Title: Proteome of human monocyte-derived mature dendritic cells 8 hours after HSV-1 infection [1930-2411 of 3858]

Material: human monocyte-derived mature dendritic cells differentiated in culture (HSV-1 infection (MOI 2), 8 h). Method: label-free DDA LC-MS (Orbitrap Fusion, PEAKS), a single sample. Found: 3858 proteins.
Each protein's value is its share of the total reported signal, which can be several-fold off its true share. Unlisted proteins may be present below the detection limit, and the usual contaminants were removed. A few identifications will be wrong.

rank	gene name	organism	abundance (ppm)
1930	PDCD1LG2	Homo sapiens	46
1931	PTGES2	Homo sapiens	46
1932	TP53I11	Homo sapiens	46
1933	CHCHD2	Homo sapiens	46
1934	IVD	Homo sapiens	46
1935	SIPA1	Homo sapiens	46
1936	PAIP1	Homo sapiens	46
1937	TPM3	Homo sapiens	46
1938	FXR1	Homo sapiens	46
1939	SMC1A	Homo sapiens	46
1940	NLRC4	Homo sapiens	46
1941	NDUFA8	Homo sapiens	46
1942	HECTD3	Homo sapiens	46
1943	MAPKAPK3	Homo sapiens	46
1944	SCYL1	Homo sapiens	46
1945	PRMT5	Homo sapiens	46
1946	POLDIP3	Homo sapiens	46
1947	OBSCN	Homo sapiens	46
1948	SYNPO	Homo sapiens	46
1949	TIMM9	Homo sapiens	46
1950	HLA-E	Homo sapiens	45
1951	VDAC3	Homo sapiens	45
1952	TMSB4X	Homo sapiens	45
1953	RAB3GAP2	Homo sapiens	45
1954	RTN2	Homo sapiens	45
1955	CUL2	Homo sapiens	45
1956	SEC16A	Homo sapiens	45
1957	PEX14	Homo sapiens	45
1958	RIN3	Homo sapiens	45
1959	UBTF	Homo sapiens	45
1960	PFDN1	Homo sapiens	45
1961	TRMT2A	Homo sapiens	45
1962	SPNS1	Homo sapiens	45
1963	WNK1	Homo sapiens	45
1964	STAM2	Homo sapiens	45
1965	ABHD16A	Homo sapiens	44
1966	MTREX	Homo sapiens	44
1967	DICER1	Homo sapiens	44
1968	ELMO2	Homo sapiens	44
1969	PPP6R3	Homo sapiens	44
1970	BCKDK	Homo sapiens	44
1971	EPN1	Homo sapiens	44
1972	VPS26C	Homo sapiens	44
1973	HEXB	Homo sapiens	44
1974	SLC2A6	Homo sapiens	44
1975	PCYT2	Homo sapiens	44
1976	CCL22	Homo sapiens	44
1977	FCGRT	Homo sapiens	44
1978	NAA50	Homo sapiens	44
1979	SBDS	Homo sapiens	44
1980	TNKS1BP1	Homo sapiens	44
1981	IMMT	Homo sapiens	44
1982	GBA1	Homo sapiens	44
1983	RAP2C	Homo sapiens	44
1984	MAP3K20	Homo sapiens	44
1985	ELMOD2	Homo sapiens	44
1986	UAP1L1	Homo sapiens	43
1987	NDUFS8	Homo sapiens	43
1988	QNG1	Homo sapiens	43
1989	RAB27A	Homo sapiens	43
1990	GPS1	Homo sapiens	43
1991	MAVS	Homo sapiens	43
1992	MAPKAPK2	Homo sapiens	43
1993	RBM12	Homo sapiens	43
1994	NUP85	Homo sapiens	43
1995	PDCD4	Homo sapiens	43
1996	ILVBL	Homo sapiens	43
1997	MCCC2	Homo sapiens	43
1998	ALG5	Homo sapiens	43
1999	FAM136A	Homo sapiens	43
2000	RAB4A	Homo sapiens	43
2001	VPS18	Homo sapiens	43
2002	NUBP2	Homo sapiens	43
2003	PMPCA	Homo sapiens	43
2004	NDUFB8	Homo sapiens	43
2005	TM9SF4	Homo sapiens	42
2006	CISD1	Homo sapiens	42
2007	RSL1D1	Homo sapiens	42
2008	ADA	Homo sapiens	42
2009	DHX32	Homo sapiens	42
2010	GIMAP1	Homo sapiens	42
2011	HTATSF1	Homo sapiens	42
2012	TBL2	Homo sapiens	42
2013	PHF5A	Homo sapiens	42
2014	NDUFS4	Homo sapiens	42
2015	MIEN1	Homo sapiens	42
2016	GLTP	Homo sapiens	42
2017	RAP2A	Homo sapiens	42
2018	IKBKB	Homo sapiens	42
2019	TCF25	Homo sapiens	42
2020	UGDH	Homo sapiens	42
2021	NEK7	Homo sapiens	42
2022	SULT1A3	Homo sapiens	42
2023	FHOD1	Homo sapiens	42
2024	NDRG3	Homo sapiens	42
2025	AHCTF1	Homo sapiens	41
2026	PPP2R5D	Homo sapiens	41
2027	HGS	Homo sapiens	41
2028	TNIP1	Homo sapiens	41
2029	PPP3CB	Homo sapiens	41
2030	LSS	Homo sapiens	41
2031	ANKRD13A	Homo sapiens	41
2032	DTYMK	Homo sapiens	41
2033	DAPP1	Homo sapiens	41
2034	HDAC1	Homo sapiens	41
2035	SMARCD2	Homo sapiens	41
2036	AUH	Homo sapiens	41
2037	TCEA1	Homo sapiens	41
2038	ARFIP1	Homo sapiens	41
2039	ABCD3	Homo sapiens	41
2040	SNX4	Homo sapiens	41
2041	PGM3	Homo sapiens	41
2042	CDK5RAP3	Homo sapiens	41
2043	CYTH1	Homo sapiens	41
2044	GLRX5	Homo sapiens	41
2045	FKBP8	Homo sapiens	41
2046	CHTOP	Homo sapiens	41
2047	MIX23	Homo sapiens	41
2048	UBXN1	Homo sapiens	41
2049	PPFIBP2	Homo sapiens	41
2050	OCIAD1	Homo sapiens	41
2051	HP1BP3	Homo sapiens	40
2052	MMGT1	Homo sapiens	40
2053	GRAMD1A	Homo sapiens	40
2054	NAP1L1	Homo sapiens	40
2055	TBC1D2	Homo sapiens	40
2056	IDE	Homo sapiens	40
2057	DDX23	Homo sapiens	40
2058	GAB2	Homo sapiens	40
2059	NPEPL1	Homo sapiens	40
2060	OXCT1	Homo sapiens	40
2061	C3	Homo sapiens	40
2062	PTRH2	Homo sapiens	40
2063	CDC42BPB	Homo sapiens	40
2064	ACOT2	Homo sapiens	40
2065	OTUD6B	Homo sapiens	40
2066	DHRS4	Homo sapiens	40
2067	NIPSNAP1	Homo sapiens	40
2068	TJP2	Homo sapiens	40
2069	GCLM	Homo sapiens	40
2070	ACTG1	Homo sapiens	40
2071	HACD3	Homo sapiens	40
2072	ASL	Homo sapiens	40
2073	RHOT2	Homo sapiens	40
2074	RPL9	Homo sapiens	40
2075	CRELD2	Homo sapiens	40
2076	ACO1	Homo sapiens	40
2077	TBC1D5	Homo sapiens	39
2078	TIMM8A	Homo sapiens	39
2079	MMAB	Homo sapiens	39
2080	TBC1D10A	Homo sapiens	39
2081	FGD2	Homo sapiens	39
2082	PRRC2C	Homo sapiens	39
2083	APIP	Homo sapiens	39
2084	HPS5	Homo sapiens	39
2085	GALNS	Homo sapiens	39
2086	GTPBP1	Homo sapiens	39
2087	UL52	Human herpesvirus 1	39
2088	ZFYVE19	Homo sapiens	39
2089	MYADM	Homo sapiens	39
2090	LRCH4	Homo sapiens	39
2091	PSTPIP2	Homo sapiens	39
2092	KEAP1	Homo sapiens	39
2093	ARAP1	Homo sapiens	39
2094	MPC2	Homo sapiens	39
2095	SEC24A	Homo sapiens	39
2096	NQO1	Homo sapiens	39
2097	SEC24B	Homo sapiens	39
2098	FAM210A	Homo sapiens	39
2099	TACC3	Homo sapiens	39
2100	DAD1	Homo sapiens	39
2101	MYO1E	Homo sapiens	39
2102	SF1	Homo sapiens	39
2103	KDM3B	Homo sapiens	39
2104	ABCB10	Homo sapiens	39
2105	HECTD1	Homo sapiens	38
2106	UBE2G2	Homo sapiens	38
2107	NRAS	Homo sapiens	38
2108	SRSF9	Homo sapiens	38
2109	RPS4Y1	Homo sapiens	38
2110	ATP6AP1	Homo sapiens	38
2111	DGKA	Homo sapiens	38
2112	PRPS1	Homo sapiens	38
2113	LUC7L3	Homo sapiens	38
2114	NECTIN2	Homo sapiens	38
2115	HEATR5B	Homo sapiens	38
2116	DOCK11	Homo sapiens	38
2117	PRRC1	Homo sapiens	38
2118	WIPI2	Homo sapiens	38
2119	IGBP1	Homo sapiens	38
2120	ABHD6	Homo sapiens	38
2121	LNPEP	Homo sapiens	38
2122	PCNA	Homo sapiens	38
2123	ACADS	Homo sapiens	38
2124	UBE3A	Homo sapiens	37
2125	PAPSS1	Homo sapiens	37
2126	SLIRP	Homo sapiens	37
2127	STX8	Homo sapiens	37
2128	RAB34	Homo sapiens	37
2129	INPPL1	Homo sapiens	37
2130	VTI1B	Homo sapiens	37
2131	COMMD3	Homo sapiens	37
2132	EXOC1	Homo sapiens	37
2133	GAR1	Homo sapiens	37
2134	TNFSF4	Homo sapiens	37
2135	ISCU	Homo sapiens	37
2136	N4BP1	Homo sapiens	37
2137	STK26	Homo sapiens	37
2138	GSTT1	Homo sapiens	37
2139	ZZEF1	Homo sapiens	37
2140	ARFGEF2	Homo sapiens	37
2141	UBE2F	Homo sapiens	37
2142	DOK1	Homo sapiens	37
2143	NUP54	Homo sapiens	37
2144	PTPRA	Homo sapiens	37
2145	PDE6D	Homo sapiens	37
2146	H2AC21	Homo sapiens	37
2147	UNC93B1	Homo sapiens	37
2148	IFI35	Homo sapiens	36
2149	HDGFL2	Homo sapiens	36
2150	TIA1	Homo sapiens	36
2151	CMAS	Homo sapiens	36
2152	PTK2B	Homo sapiens	36
2153	PRPF31	Homo sapiens	36
2154	DNAJB12	Homo sapiens	36
2155	ENO3	Homo sapiens	36
2156	SRM	Homo sapiens	36
2157	ESYT2	Homo sapiens	36
2158	OSTM1	Homo sapiens	36
2159	YIPF5	Homo sapiens	36
2160	KRAS	Homo sapiens	36
2161	ARPC1A	Homo sapiens	36
2162	CHERP	Homo sapiens	36
2163	PNN	Homo sapiens	36
2164	RAD21	Homo sapiens	36
2165	RNF114	Homo sapiens	36
2166	RETREG3	Homo sapiens	36
2167	SLC30A7	Homo sapiens	36
2168	MRPL46	Homo sapiens	36
2169	NDUFA13	Homo sapiens	36
2170	HAAO	Homo sapiens	36
2171	GALNT2	Homo sapiens	36
2172	PPP1CC	Homo sapiens	36
2173	SFXN1	Homo sapiens	36
2174	UMPS	Homo sapiens	36
2175	ARFGAP1	Homo sapiens	36
2176	USP39	Homo sapiens	36
2177	H2AC20	Homo sapiens	36
2178	NDUFS6	Homo sapiens	36
2179	CRYBG1	Homo sapiens	35
2180	YKT6	Homo sapiens	35
2181	SDSL	Homo sapiens	35
2182	ARFGAP2	Homo sapiens	35
2183	ATP2B4	Homo sapiens	35
2184	ADAM9	Homo sapiens	35
2185	CHKB	Homo sapiens	35
2186	H2BC26	Homo sapiens	35
2187	RAE1	Homo sapiens	35
2188	RMDN1	Homo sapiens	35
2189	NDUFS7	Homo sapiens	35
2190	METAP1	Homo sapiens	35
2191	CD200R1	Homo sapiens	35
2192	NUP50	Homo sapiens	35
2193	TOR1A	Homo sapiens	35
2194	PFAS	Homo sapiens	35
2195	BIRC6	Homo sapiens	35
2196	UBA3	Homo sapiens	35
2197	HEBP1	Homo sapiens	35
2198	DENR	Homo sapiens	35
2199	POLR2A	Homo sapiens	35
2200	ARFGEF1	Homo sapiens	35
2201	LPCAT3	Homo sapiens	35
2202	RABEP2	Homo sapiens	35
2203	TRAPPC2L	Homo sapiens	35
2204	U2SURP	Homo sapiens	34
2205	DCHS2	Homo sapiens	34
2206	APOBEC3G	Homo sapiens	34
2207	APOBEC3C	Homo sapiens	34
2208	SPART	Homo sapiens	34
2209	KPNA2	Homo sapiens	34
2210	STUB1	Homo sapiens	34
2211	GFUS	Homo sapiens	34
2212	PRPF4	Homo sapiens	34
2213	RCC1	Homo sapiens	34
2214	RASSF4	Homo sapiens	34
2215	PTPN7	Homo sapiens	34
2216	PSMB5	Homo sapiens	34
2217	LRPAP1	Homo sapiens	34
2218	SMARCE1	Homo sapiens	34
2219	EHBP1L1	Homo sapiens	34
2220	RPS15A	Homo sapiens	34
2221	HEXA	Homo sapiens	34
2222	NCF4	Homo sapiens	34
2223	NFU1	Homo sapiens	34
2224	PRKAR1B	Homo sapiens	34
2225	CDK12	Homo sapiens	34
2226	MTMR14	Homo sapiens	34
2227	SPTB	Homo sapiens	33
2228	POGLUT1	Homo sapiens	33
2229	DNM1L	Homo sapiens	33
2230	GOLGA3	Homo sapiens	33
2231	BORCS6	Homo sapiens	33
2232	ADAR	Homo sapiens	33
2233	PUDP	Homo sapiens	33
2234	AGA	Homo sapiens	33
2235	NFS1	Homo sapiens	33
2236	AFG3L2	Homo sapiens	33
2237	RTCA	Homo sapiens	33
2238	PUF60	Homo sapiens	33
2239	ARHGAP17	Homo sapiens	33
2240	RAB12	Homo sapiens	33
2241	EPS15L1	Homo sapiens	33
2242	RBM4	Homo sapiens	33
2243	TBC1D4	Homo sapiens	33
2244	YBX3	Homo sapiens	33
2245	NCBP2	Homo sapiens	33
2246	STAT5B	Homo sapiens	33
2247	SEC63	Homo sapiens	33
2248	CEP135	Homo sapiens	33
2249	FAH	Homo sapiens	33
2250	QKI	Homo sapiens	33
2251	MCFD2	Homo sapiens	33
2252	TRIM21	Homo sapiens	33
2253	TMED4	Homo sapiens	32
2254	MGAT1	Homo sapiens	32
2255	GNG2	Homo sapiens	32
2256	MRPL39	Homo sapiens	32
2257	UNC45A	Homo sapiens	32
2258	CHD4	Homo sapiens	32
2259	SH2B3	Homo sapiens	32
2260	RHOT1	Homo sapiens	32
2261	SLAMF1	Homo sapiens	32
2262	NIT1	Homo sapiens	32
2263	EMC2	Homo sapiens	32
2264	PRPF6	Homo sapiens	32
2265	FBXO30	Homo sapiens	32
2266	GBF1	Homo sapiens	32
2267	OTULIN	Homo sapiens	32
2268	TBC1D9B	Homo sapiens	32
2269	PON2	Homo sapiens	32
2270	EMC8	Homo sapiens	32
2271	TBK1	Homo sapiens	32
2272	TRM1	Human herpesvirus 1	31
2273	STRN	Homo sapiens	31
2274	DYSF	Homo sapiens	31
2275	BCKDHB	Homo sapiens	31
2276	ZPR1	Homo sapiens	31
2277	SUMO1	Homo sapiens	31
2278	COQ5	Homo sapiens	31
2279	TBL1XR1	Homo sapiens	31
2280	COPS7B	Homo sapiens	31
2281	GPR183	Homo sapiens	31
2282	FOXO1	Homo sapiens	31
2283	MRI1	Homo sapiens	31
2284	HK1	Homo sapiens	31
2285	NASP	Homo sapiens	31
2286	PAXX	Homo sapiens	31
2287	POGZ	Homo sapiens	31
2288	PTPN2	Homo sapiens	31
2289	CIAO2A	Homo sapiens	31
2290	STRN3	Homo sapiens	31
2291	GTF2I	Homo sapiens	31
2292	gM	Human herpesvirus 1	31
2293	FBXL18	Homo sapiens	31
2294	NDUFA12	Homo sapiens	31
2295	MSMO1	Homo sapiens	31
2296	LRRFIP2	Homo sapiens	31
2297	RCN2	Homo sapiens	31
2298	SUPT5H	Homo sapiens	31
2299	WDR37	Homo sapiens	31
2300	TIMMDC1	Homo sapiens	31
2301	NENF	Homo sapiens	31
2302	RAVER1	Homo sapiens	31
2303	RAB43	Homo sapiens	31
2304	RABEPK	Homo sapiens	31
2305	C8orf82	Homo sapiens	31
2306	MTX1	Homo sapiens	31
2307	NEFH	Homo sapiens	31
2308	USP47	Homo sapiens	30
2309	A0A0B4J203	Homo sapiens	30
2310	UEVLD	Homo sapiens	30
2311	RAB3GAP1	Homo sapiens	30
2312	FRYL	Homo sapiens	30
2313	ADAM8	Homo sapiens	30
2314	LRRK1	Homo sapiens	30
2315	TMEM41A	Homo sapiens	30
2316	TIMM50	Homo sapiens	30
2317	BCAT2	Homo sapiens	30
2318	USP14	Homo sapiens	30
2319	MVK	Homo sapiens	30
2320	FTH1	Homo sapiens	30
2321	KCNAB2	Homo sapiens	30
2322	ITSN2	Homo sapiens	30
2323	GRK2	Homo sapiens	30
2324	PAFAH1B3	Homo sapiens	30
2325	TOR3A	Homo sapiens	30
2326	LIMA1	Homo sapiens	30
2327	GBP2	Homo sapiens	30
2328	EIF2B5	Homo sapiens	30
2329	TUBB2B	Homo sapiens	30
2330	PPP1R8	Homo sapiens	30
2331	PTGR1	Homo sapiens	30
2332	PBXIP1	Homo sapiens	29
2333	ZNF687	Homo sapiens	29
2334	TRAPPC8	Homo sapiens	29
2335	CDK7	Homo sapiens	29
2336	ZNF207	Homo sapiens	29
2337	NCOA3	Homo sapiens	29
2338	DNAJC5	Homo sapiens	29
2339	RAD50	Homo sapiens	29
2340	QDPR	Homo sapiens	29
2341	TRMT112	Homo sapiens	29
2342	PRKCA	Homo sapiens	29
2343	WDR5	Homo sapiens	29
2344	NDUFB11	Homo sapiens	29
2345	MYO1C	Homo sapiens	29
2346	LANCL2	Homo sapiens	29
2347	MAPRE2	Homo sapiens	29
2348	STARD7	Homo sapiens	29
2349	CYFIP2	Homo sapiens	29
2350	DCAF11	Homo sapiens	29
2351	LIPA	Homo sapiens	29
2352	RIT1	Homo sapiens	29
2353	COMMD10	Homo sapiens	29
2354	YY1	Homo sapiens	29
2355	SPECC1	Homo sapiens	29
2356	PTPN23	Homo sapiens	29
2357	LARP1	Homo sapiens	29
2358	SMARCB1	Homo sapiens	29
2359	ETFDH	Homo sapiens	29
2360	KXD1	Homo sapiens	29
2361	PRPSAP1	Homo sapiens	29
2362	WDR6	Homo sapiens	29
2363	CCDC93	Homo sapiens	29
2364	DBT	Homo sapiens	29
2365	CIC	Homo sapiens	28
2366	UCHL1	Homo sapiens	28
2367	PARP12	Homo sapiens	28
2368	VPS25	Homo sapiens	28
2369	NADK2	Homo sapiens	28
2370	DYNLT3	Homo sapiens	28
2371	UL16	Human herpesvirus 1	28
2372	MYG1	Homo sapiens	28
2373	BLOC1S1	Homo sapiens	28
2374	STMN1	Homo sapiens	28
2375	UBA5	Homo sapiens	28
2376	SLAMF7	Homo sapiens	28
2377	CPSF7	Homo sapiens	28
2378	OPA1	Homo sapiens	28
2379	CNP	Homo sapiens	28
2380	UQCC2	Homo sapiens	28
2381	LYPD3	Homo sapiens	28
2382	HDHD5	Homo sapiens	28
2383	AGPAT3	Homo sapiens	28
2384	WBP11	Homo sapiens	28
2385	ADI1	Homo sapiens	28
2386	SCRIB	Homo sapiens	28
2387	CKAP5	Homo sapiens	28
2388	RAPH1	Homo sapiens	28
2389	UBFD1	Homo sapiens	28
2390	DMXL2	Homo sapiens	28
2391	SPTLC1	Homo sapiens	28
2392	ALG1	Homo sapiens	28
2393	HSPA2	Homo sapiens	28
2394	FAM50A	Homo sapiens	28
2395	TDRD7	Homo sapiens	28
2396	HOOK3	Homo sapiens	28
2397	PITPNM1	Homo sapiens	28
2398	gK	Human herpesvirus 1	28
2399	RILP	Homo sapiens	28
2400	HIKESHI	Homo sapiens	28
2401	CRLF3	Homo sapiens	28
2402	IPO9	Homo sapiens	28
2403	SNF8	Homo sapiens	28
2404	DENND10	Homo sapiens	28
2405	DTX3L	Homo sapiens	28
2406	RPL31	Homo sapiens	28
2407	ASPH	Homo sapiens	27
2408	GIT1	Homo sapiens	27
2409	ATG4B	Homo sapiens	27
2410	EBI3	Homo sapiens	27
2411	ITGAL	Homo sapiens	27